## Drosophila melanogaster Dmel\CG17230, GH24095p

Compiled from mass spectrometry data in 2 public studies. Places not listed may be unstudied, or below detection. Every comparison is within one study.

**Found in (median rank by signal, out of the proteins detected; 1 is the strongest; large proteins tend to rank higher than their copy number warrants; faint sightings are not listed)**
* testis	rank 1500 of 5700 (1 study)

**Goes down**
* indirect flight muscles of adult Drosophila melanogaster | salm knockdown vs wild type | 10x (n=2)

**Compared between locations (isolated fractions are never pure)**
* Drosophila melanogaster | jump muscle vs flight muscle | 21x lower (n=2)